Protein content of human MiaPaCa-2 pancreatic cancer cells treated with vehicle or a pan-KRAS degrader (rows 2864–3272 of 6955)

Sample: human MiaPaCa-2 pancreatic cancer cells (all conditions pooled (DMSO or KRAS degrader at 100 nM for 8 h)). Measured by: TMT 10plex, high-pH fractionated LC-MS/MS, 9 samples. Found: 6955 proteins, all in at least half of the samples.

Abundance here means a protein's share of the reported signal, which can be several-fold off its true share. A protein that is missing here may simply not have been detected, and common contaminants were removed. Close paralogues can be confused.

Symbol	Name	Amount (ppm)
TRAPPC3	Trafficking protein particle complex subunit 3	84
PPP2R5C	Serine/threonine-protein phosphatase 2A 56 kDa regulatory subunit gamma isoform	84
RB1CC1	RB1-inducible coiled-coil protein 1	84
HYPK	Huntingtin-interacting protein K	84
RBM33	RNA-binding protein 33	84
NDUFB9	NADH dehydrogenase [ubiquinone] 1 beta subcomplex subunit 9	84
ABCC4	ATP-binding cassette sub-family C member 4	84
GTPBP1	GTP-binding protein 1	84
BUD23	18S rRNA (guanine-N(7))-methyltransferase	84
MAP3K4	Mitogen-activated protein kinase kinase kinase 4	84
SCAF4	SR-related and CTD-associated factor 4	84
ATG9A	Autophagy-related protein 9A	84
VPS11	Vacuolar protein sorting-associated protein 11 homolog	84
COX6C	Cytochrome c oxidase subunit 6C	84
ORC4	Origin recognition complex subunit 4	84
SSR4	Translocon-associated protein subunit delta	84
AKAP17A	A-kinase anchor protein 17A	84
MTX1	Metaxin-1	84
PTPN2	Tyrosine-protein phosphatase non-receptor type 2	84
TAF9	Transcription initiation factor TFIID subunit 9	84
PSMD10	26S proteasome non-ATPase regulatory subunit 10	83
DECR2	Peroxisomal 2,4-dienoyl-CoA reductase [(3E)-enoyl-CoA-producing]	83
RABGEF1	Rab5 GDP/GTP exchange factor	83
SF3B4	Splicing factor 3B subunit 4	83
DPH2	2-(3-amino-3-carboxypropyl)histidine synthase subunit 2	83
EXOC3	Exocyst complex component 3	83
TBC1D10B	TBC1 domain family member 10B	83
MELTF	Melanotransferrin	83
SLC25A10	Mitochondrial dicarboxylate carrier	83
STK4	Serine/threonine-protein kinase 4	83
DCAF7	DDB1- and CUL4-associated factor 7	83
PAFAH1B3	Platelet-activating factor acetylhydrolase IB subunit alpha1	83
CHMP7	Charged multivesicular body protein 7	83
LPP	Lipoma-preferred partner	83
GATAD2B	Transcriptional repressor p66-beta	83
MGME1	Mitochondrial genome maintenance exonuclease 1	83
CEP250	Centrosome-associated protein CEP250	83
C1orf52	UPF0690 protein C1orf52	83
NCBP2	Nuclear cap-binding protein subunit 2	83
MTIF2	Translation initiation factor IF-2, mitochondrial	83
MALT1	Mucosa-associated lymphoid tissue lymphoma translocation protein 1	82
CHD2	Chromodomain-helicase-DNA-binding protein 2	82
NCSTN	Nicastrin	82
OSBPL1A	Oxysterol-binding protein-related protein 1	82
QTRT1	Queuine tRNA-ribosyltransferase catalytic subunit 1	82
RETSAT	All-trans-retinol 13,14-reductase	82
DCPS	m7GpppX diphosphatase	82
DNPEP	Aspartyl aminopeptidase	82
CACTIN	Splicing factor Cactin	82
INPPL1	Phosphatidylinositol 3,4,5-trisphosphate 5-phosphatase 2	82
MTMR12	Myotubularin-related protein 12	82
CROCC	Rootletin	82
MRPS30	Large ribosomal subunit protein mL65	82
ABCB10	ATP-binding cassette sub-family B member 10, mitochondrial	82
TBCC	Tubulin-specific chaperone C	82
TOX4	TOX high mobility group box family member 4	82
KIF3A	Kinesin-like protein KIF3A	82
NCAPD3	Condensin-2 complex subunit D3	82
FAM114A2	Protein FAM114A2	82
EXOSC8	Exosome complex component RRP43	82
MRPL13	Large ribosomal subunit protein uL13m	81
EIF4ENIF1	Eukaryotic translation initiation factor 4E transporter	81
HACD3	Very-long-chain (3R)-3-hydroxyacyl-CoA dehydratase 3	81
MTMR6	Phosphatidylinositol-3,5-bisphosphate 3-phosphatase MTMR6	81
EP300	Histone acetyltransferase p300	81
ATE1	Arginyl-tRNA--protein transferase 1	81
ZNF644	Zinc finger protein 644	81
MARS2	Methionine--tRNA ligase, mitochondrial	81
NOP10	H/ACA ribonucleoprotein complex subunit 3	81
UIMC1	BRCA1-A complex subunit RAP80	81
TIMM23/TIMM23B	Mitochondrial import inner membrane translocase subunit Tim23	81
NT5DC2	5'-nucleotidase domain-containing protein 2	81
NUDT1	Oxidized purine nucleoside triphosphate hydrolase	81
ASPM	Abnormal spindle-like microcephaly-associated protein	81
CBX8	Chromobox protein homolog 8	81
COQ9	Ubiquinone biosynthesis protein COQ9, mitochondrial	81
CDK2	Cyclin-dependent kinase 2	81
ISG20L2	Interferon-stimulated 20 kDa exonuclease-like 2	81
FAM162A	Protein FAM162A	81
DMXL2	DmX-like protein 2	81
RPS26/RPS26P11	Small ribosomal subunit protein eS26	81
MVD	Diphosphomevalonate decarboxylase	81
ERRFI1	ERBB receptor feedback inhibitor 1	81
ZC3HAV1L	Zinc finger CCCH-type antiviral protein 1-like	81
TOR1A	Torsin-1A	81
MPHOSPH6	M-phase phosphoprotein 6	81
KIF22	Kinesin-like protein KIF22	81
SFSWAP	Splicing factor, suppressor of white-apricot homolog	81
P3H4	Endoplasmic reticulum protein SC65	81
PIN4	Peptidyl-prolyl cis-trans isomerase NIMA-interacting 4	81
MAP3K20	Mitogen-activated protein kinase kinase kinase 20	81
SPTLC2	Serine palmitoyltransferase 2	81
ABI1	Abl interactor 1	81
VWA8	von Willebrand factor A domain-containing protein 8	81
EHD2	EH domain-containing protein 2	80
MRPL17	Large ribosomal subunit protein bL17m	80
CMSS1	Protein CMSS1	80
PPIL1	Peptidyl-prolyl cis-trans isomerase-like 1	80
RCL1	RNA 3'-terminal phosphate cyclase-like protein	80
NUDT9	ADP-ribose pyrophosphatase, mitochondrial	80
SYT1	Synaptotagmin-1	80
MAP3K7	Mitogen-activated protein kinase kinase kinase 7	80
DOCK6	Dedicator of cytokinesis protein 6	80
ECT2	Protein ECT2	80
KPNA1	Importin subunit alpha-5	80
TAX1BP1	Tax1-binding protein 1	80
PCLAF	PCNA-associated factor	80
POLR2H	DNA-directed RNA polymerases I, II, and III subunit RPABC3	80
LRRC41	Leucine-rich repeat-containing protein 41	80
FAM3C	Protein FAM3C	80
NTPCR	Cancer-related nucleoside-triphosphatase	80
PPM1F	Protein phosphatase 1F	80
AAAS	Aladin	80
HECTD4	Probable E3 ubiquitin-protein ligase HECTD4	79
FANCA	Fanconi anemia group A protein	79
TMEM209	Transmembrane protein 209	79
XPO6	Exportin-6	79
MYCBP2	E3 ubiquitin-protein ligase MYCBP2	79
POLA2	DNA polymerase alpha subunit B	79
WBP2	WW domain-binding protein 2	79
PKN1	Serine/threonine-protein kinase N1	79
STAM	Signal transducing adapter molecule 1	79
STXBP5	Syntaxin-binding protein 5	79
RASA1	Ras GTPase-activating protein 1	79
DDAH2	Putative hydrolase DDAH2	79
SOX9	Transcription factor SOX-9	79
NDUFS8	NADH dehydrogenase [ubiquinone] iron-sulfur protein 8, mitochondrial	79
CDC42BPA	Serine/threonine-protein kinase MRCK alpha	79
ZNF318	Zinc finger protein 318	79
QSER1	Glutamine and serine-rich protein 1	79
MED17	Mediator of RNA polymerase II transcription subunit 17	79
UTP3	Something about silencing protein 10	79
MAP7D3	MAP7 domain-containing protein 3	79
C19orf53	Leydig cell tumor 10 kDa protein homolog	79
SHPK	Sedoheptulokinase	79
PRPF38B	Pre-mRNA-splicing factor 38B	79
NIPSNAP3A	Protein NipSnap homolog 3A	78
TOR1AIP2	Torsin-1A-interacting protein 2	78
KDM3A	Lysine-specific demethylase 3A	78
DUSP3	Dual specificity protein phosphatase 3	78
EPB41L5	Band 4.1-like protein 5	78
PIGT	GPI-anchor transamidase component PIGT	78
ARAF	Serine/threonine-protein kinase A-Raf	78
RAPGEF6	Rap guanine nucleotide exchange factor 6	78
B2M	Beta-2-microglobulin	78
CEP41	Centrosomal protein of 41 kDa	78
VPS25	Vacuolar protein-sorting-associated protein 25	78
ARHGAP18	Rho GTPase-activating protein 18	78
PGRMC2	Membrane-associated progesterone receptor component 2	78
INTS7	Integrator complex subunit 7	78
SNRPD1	Small nuclear ribonucleoprotein Sm D1	78
XPC	DNA repair protein complementing XP-C cells	78
CHUK	Inhibitor of nuclear factor kappa-B kinase subunit alpha	78
PPFIBP1	Liprin-beta-1	78
MEMO1	Protein MEMO1	77
PIK3CB	Phosphatidylinositol 4,5-bisphosphate 3-kinase catalytic subunit beta isoform	77
LACTB2	Endoribonuclease LACTB2	77
ABHD11	sn-1-specific diacylglycerol lipase ABHD11	77
FERMT1	Fermitin family homolog 1	77
MRM3	rRNA methyltransferase 3, mitochondrial	77
CHD9	Chromodomain-helicase-DNA-binding protein 9	77
THUMPD3	tRNA (guanine(6)-N(2))-methyltransferase THUMP3	77
MBD4	Methyl-CpG-binding domain protein 4	77
SRR	Serine racemase	77
CERS2	Ceramide synthase 2	77
NUDT12	NAD-capped RNA hydrolase NUDT12	77
TRAPPC10	Trafficking protein particle complex subunit 10	77
FCHO2	F-BAR domain only protein 2	77
CHMP3	Charged multivesicular body protein 3	77
DCTPP1	dCTP pyrophosphatase 1	77
IMPA1	Inositol monophosphatase 1	77
UBAC1	Ubiquitin-associated domain-containing protein 1	77
EPN1	Epsin-1	77
MSI2	RNA-binding protein Musashi homolog 2	77
CDK9	Cyclin-dependent kinase 9	77
HJURP	Holliday junction recognition protein	77
PSMD9	26S proteasome non-ATPase regulatory subunit 9	77
PGGT1B	Geranylgeranyl transferase type-1 subunit beta	77
ACOT13	Acyl-coenzyme A thioesterase 13	77
PACS1	Phosphofurin acidic cluster sorting protein 1	77
LIMS1	LIM and senescent cell antigen-like-containing domain protein 1	76
SLC16A3	Monocarboxylate transporter 4	76
MTR	Methionine synthase	76
SPATS2	Spermatogenesis-associated serine-rich protein 2	76
LRRC8A	Volume-regulated anion channel subunit LRRC8A	76
EHMT1	Histone-lysine N-methyltransferase EHMT1	76
DCP1A	mRNA-decapping enzyme 1A	76
TNRC6B	Trinucleotide repeat-containing gene 6B protein	76
ZNF629	Zinc finger protein 629	76
LZTFL1	Leucine zipper transcription factor-like protein 1	76
NECAP2	Adaptin ear-binding coat-associated protein 2	76
CKB	Creatine kinase B-type	76
CD46	Membrane cofactor protein	76
MAP2K4	Dual specificity mitogen-activated protein kinase kinase 4	76
RAB9A	Ras-related protein Rab-9A	76
SNTB2	Beta-2-syntrophin	76
SCD	Stearoyl-CoA desaturase	76
NUDT19	Acyl-coenzyme A diphosphatase NUDT19	76
ATP5IF1	ATPase inhibitor, mitochondrial	76
RABGGTB	Geranylgeranyl transferase type-2 subunit beta	76
RAB21	Ras-related protein Rab-21	76
WDR41	WD repeat-containing protein 41	76
FBXW11	F-box/WD repeat-containing protein 11	76
SRCAP	Helicase SRCAP	76
GFM2	Ribosome-releasing factor 2, mitochondrial	76
H1-2	Histone H1.2	76
GPALPP1	GPALPP motifs-containing protein 1	76
TGS1	Trimethylguanosine synthase	76
PTBP3	Polypyrimidine tract-binding protein 3	76
NUP62	Nuclear pore glycoprotein p62	75
MRPS28	Small ribosomal subunit protein bS1m	75
STX5	Syntaxin-5	75
UVRAG	UV radiation resistance-associated gene protein	75
PINX1	PIN2/TERF1-interacting telomerase inhibitor 1	75
MAPKAPK2	MAP kinase-activated protein kinase 2	75
SEL1L	Protein sel-1 homolog 1	75
MED20	Mediator of RNA polymerase II transcription subunit 20	75
RAB5B	Ras-related protein Rab-5B	75
ATP5ME	ATP synthase F(0) complex subunit e, mitochondrial	75
VAMP7	Vesicle-associated membrane protein 7	75
ZNF609	Zinc finger protein 609	75
MRPS2	Small ribosomal subunit protein uS2m	75
COQ8A	Atypical kinase COQ8A, mitochondrial	75
RALGAPB	Ral GTPase-activating protein subunit beta	75
SSU72	RNA polymerase II subunit A C-terminal domain phosphatase SSU72	74
TRMT11	tRNA (guanine(10)-N(2))-methyltransferase TRMT11	74
WDR4	tRNA (guanine-N(7)-)-methyltransferase non-catalytic subunit WDR4	74
RFX1	MHC class II regulatory factor RFX1	74
WDR91	WD repeat-containing protein 91	74
NUMBL	Numb-like protein	74
MEN1	Menin	74
MGA	MAX gene-associated protein	74
EPN2	Epsin-2	74
PHF14	PHD finger protein 14	74
COA6	Cytochrome c oxidase assembly factor 6 homolog	74
MGMT	Methylated-DNA--protein-cysteine methyltransferase	74
YEATS2	YEATS domain-containing protein 2	74
TUBGCP3	Gamma-tubulin complex component 3	74
RTTN	Rotatin	74
RREB1	Ras-responsive element-binding protein 1	74
USP48	Ubiquitin carboxyl-terminal hydrolase 48	74
MED15	Mediator of RNA polymerase II transcription subunit 15	74
SNF8	Vacuolar-sorting protein SNF8	74
TAF2	Transcription initiation factor TFIID subunit 2	74
DYNLRB1	Dynein light chain roadblock-type 1	74
FARP2	FERM, ARHGEF and pleckstrin domain-containing protein 2	74
LYPLA1	Acyl-protein thioesterase 1	74
LSM2	U6 snRNA-associated Sm-like protein LSm2	74
PHKA1	Phosphorylase b kinase regulatory subunit alpha, skeletal muscle isoform	74
IFIT2	Interferon-induced protein with tetratricopeptide repeats 2	74
NPEPL1	Probable aminopeptidase NPEPL1	73
USP13	Ubiquitin carboxyl-terminal hydrolase 13	73
SUN2	SUN domain-containing protein 2	73
SULT1A1/SULT1A2	Sulfotransferase 1A1	73
UBXN1	UBX domain-containing protein 1	73
NECTIN2	Nectin-2	73
CHMP2B	Charged multivesicular body protein 2b	73
RHOG	Rho-related GTP-binding protein RhoG	73
TAP2	Antigen peptide transporter 2	73
ARFGEF1	Brefeldin A-inhibited guanine nucleotide-exchange protein 1	73
MAGED1	Melanoma-associated antigen D1	73
GRN	Progranulin	73
SEC14L2	SEC14-like protein 2	73
NAGK	N-acetyl-D-glucosamine kinase	73
LIPA	Lysosomal acid lipase/cholesteryl ester hydrolase	73
GADD45GIP1	Large ribosomal subunit protein mL64	73
PRKAR2B	cAMP-dependent protein kinase type II-beta regulatory subunit	73
HARS2	Histidine--tRNA ligase, mitochondrial	73
CDC20	Cell division cycle protein 20 homolog	73
PYCR3	Pyrroline-5-carboxylate reductase 3	73
CPS1	Carbamoyl-phosphate synthase [ammonia], mitochondrial	73
N4BP1	NEDD4-binding protein 1	73
CUL7	Cullin-7	73
MRPL49	Large ribosomal subunit protein mL49	73
MAPT	Microtubule-associated protein tau	73
UBE2Q1	Ubiquitin-conjugating enzyme E2 Q1	73
MEPCE	7SK snRNA methylphosphate capping enzyme	73
SBF1	Myotubularin-related protein 5	73
SNX8	Sorting nexin-8	73
HSF1	Heat shock factor protein 1	73
QPRT	Nicotinate-nucleotide pyrophosphorylase [carboxylating]	73
PFDN6	Prefoldin subunit 6	73
SMAD4	Mothers against decapentaplegic homolog 4	73
TMEM205	Transmembrane protein 205	73
TRIP6	Thyroid receptor-interacting protein 6	73
SMC6	Structural maintenance of chromosomes protein 6	73
NDUFA5	NADH dehydrogenase [ubiquinone] 1 alpha subcomplex subunit 5	73
ARL8B	ADP-ribosylation factor-like protein 8B	72
MTRR	Methionine synthase reductase	72
ECHDC1	Ethylmalonyl-CoA decarboxylase	72
VPS33B	Vacuolar protein sorting-associated protein 33B	72
HS2ST1	Heparan sulfate 2-O-sulfotransferase 1	72
MRPL12	Large ribosomal subunit protein bL12m	72
IMUP	Immortalization up-regulated protein	72
GET4	Golgi to ER traffic protein 4 homolog	72
UBE2H	Ubiquitin-conjugating enzyme E2 H	72
PUM2	Pumilio homolog 2	72
WDR19	WD repeat-containing protein 19	72
RHOT1	Mitochondrial Rho GTPase 1	72
POMP	Proteasome maturation protein	72
NECAP1	Adaptin ear-binding coat-associated protein 1	72
CBL	E3 ubiquitin-protein ligase CBL	72
SEMA3C	Semaphorin-3C	72
CCDC50	Coiled-coil domain-containing protein 50	72
MAPK3	Mitogen-activated protein kinase 3	72
RARS2	Probable arginine--tRNA ligase, mitochondrial	72
HIF1AN	Hypoxia-inducible factor 1-alpha inhibitor	72
EIF2B2	Translation initiation factor eIF2B subunit beta	72
PAK4	Serine/threonine-protein kinase PAK 4	72
EXOSC2	Exosome complex component RRP4	72
LUC7L	Putative RNA-binding protein Luc7-like 1	72
PARVA	Alpha-parvin	72
LPIN1	Phosphatidate phosphatase LPIN1	72
BDH1	D-beta-hydroxybutyrate dehydrogenase, mitochondrial	72
ERBB2	Receptor tyrosine-protein kinase erbB-2	72
PREPL	Prolyl endopeptidase-like	72
BCL10	B-cell lymphoma/leukemia 10	72
GPATCH11	G patch domain-containing protein 11	72
GPC1	Glypican-1	71
UBE2E3/UBE2E2	Ubiquitin-conjugating enzyme E2 E3	71
RBM12B	RNA-binding protein 12B	71
TEX2	Testis-expressed protein 2	71
ZC3HC1	Zinc finger C3HC-type protein 1	71
TNPO2	Transportin-2	71
WRAP53	Telomerase Cajal body protein 1	71
AGPAT5	1-acyl-sn-glycerol-3-phosphate acyltransferase epsilon	71
HSD17B7	3-keto-steroid reductase/17-beta-hydroxysteroid dehydrogenase 7	71
CWC15	Spliceosome-associated protein CWC15 homolog	71
MBD1	Methyl-CpG-binding domain protein 1	71
CHCHD2/CHCHD2P9	Coiled-coil-helix-coiled-coil-helix domain-containing protein 2	71
BCAS3	BCAS3 microtubule associated cell migration factor	71
QRSL1	Glutamyl-tRNA(Gln) amidotransferase subunit A, mitochondrial	71
IMPA2	Inositol monophosphatase 2	71
NUP43	Nucleoporin Nup43	71
MRPL46	Large ribosomal subunit protein mL46	71
PREB	Guanine nucleotide-exchange factor SEC12	71
NPTN	Neuroplastin	71
RCOR3	REST corepressor 3	71
TMEM106B	Transmembrane protein 106B	71
DMAP1	DNA methyltransferase 1-associated protein 1	71
DDB2	DNA damage-binding protein 2	71
NDUFB6	NADH dehydrogenase [ubiquinone] 1 beta subcomplex subunit 6	71
ARHGEF11	Rho guanine nucleotide exchange factor 11	71
MIX23	Protein MIX23	71
ZNF148	Zinc finger protein 148	71
SH3BGRL3	SH3 domain-binding glutamic acid-rich-like protein 3	70
STX7	Syntaxin-7	70
MRPS35	Small ribosomal subunit protein mS35	70
AFAP1	Actin filament-associated protein 1	70
AFG2B	ATPase family gene 2 protein homolog B	70
RRN3	RNA polymerase I-specific transcription initiation factor RRN3	70
PEA15	Astrocytic phosphoprotein PEA-15	70
STRIP1	Striatin-interacting protein 1	70
PRIM1	DNA primase small subunit	70
COG7	Conserved oligomeric Golgi complex subunit 7	70
INTS10	Integrator complex subunit 10	70
EXOC6	Exocyst complex component 6	70
CCDC59	Thyroid transcription factor 1-associated protein 26	70
SNCG	Gamma-synuclein	70
OSBPL11	Oxysterol-binding protein-related protein 11	70
PPIL3	Peptidyl-prolyl cis-trans isomerase-like 3	70
CEP350	Centrosome-associated protein 350	70
RWDD1	RWD domain-containing protein 1	70
SEC24D	Protein transport protein Sec24D	70
RANBP6	Ran-binding protein 6	70
NCOA5	Nuclear receptor coactivator 5	70
RINT1	RAD50-interacting protein 1	70
FNBP4	Formin-binding protein 4	70
NBN	Nibrin	70
IKBKG	NF-kappa-B essential modulator	70
MIDEAS	Mitotic deacetylase-associated SANT domain protein	70
WDR35	WD repeat-containing protein 35	70
TELO2	Telomere length regulation protein TEL2 homolog	69
EPHB4	Ephrin type-B receptor 4	69
POLE3	DNA polymerase epsilon subunit 3	69
IFIT5	Interferon-induced protein with tetratricopeptide repeats 5	69
ISOC1	Isochorismatase domain-containing protein 1	69
NUDT3	Diphosphoinositol polyphosphate phosphohydrolase 1	69
SSR1	Translocon-associated protein subunit alpha	69
SELENOI	Ethanolaminephosphotransferase 1	69
PRORP	Mitochondrial ribonuclease P catalytic subunit	69
KIN	DNA/RNA-binding protein KIN17	69
SCLY	Selenocysteine lyase	69
COG6	Conserved oligomeric Golgi complex subunit 6	69
SSX2IP	Afadin- and alpha-actinin-binding protein	69
MRPL22	Large ribosomal subunit protein uL22m	69
CAMSAP1	Calmodulin-regulated spectrin-associated protein 1	69
PSMB6	Proteasome subunit beta type-6	69
USP28	Ubiquitin carboxyl-terminal hydrolase 28	69
RAI1	Retinoic acid-induced protein 1	69
DNTTIP1	Deoxynucleotidyltransferase terminal-interacting protein 1	69
LRRC57	Leucine-rich repeat-containing protein 57	69
PLIN2	Perilipin-2	69
TAF7	Transcription initiation factor TFIID subunit 7	69
HAUS8	HAUS augmin-like complex subunit 8	69
CDCA8	Borealin	69
JAK1	Tyrosine-protein kinase JAK1	69
SLC7A1	High affinity cationic amino acid transporter 1	69
TFCP2	Alpha-globin transcription factor CP2	69
TRMT112	Multifunctional methyltransferase subunit TRM112-like protein	69
EDRF1	Erythroid differentiation-related factor 1	69
RNF214	RING finger protein 214	69
TTI2	TELO2-interacting protein 2	68
ZNF830	Zinc finger protein 830	68
VTI1A	Vesicle transport through interaction with t-SNAREs homolog 1A	68
KGD4	Alpha-ketoglutarate dehydrogenase component 4	68
RAF1	RAF proto-oncogene serine/threonine-protein kinase	68
COASY	Bifunctional coenzyme A synthase	68
MRPS26	Small ribosomal subunit protein mS26	68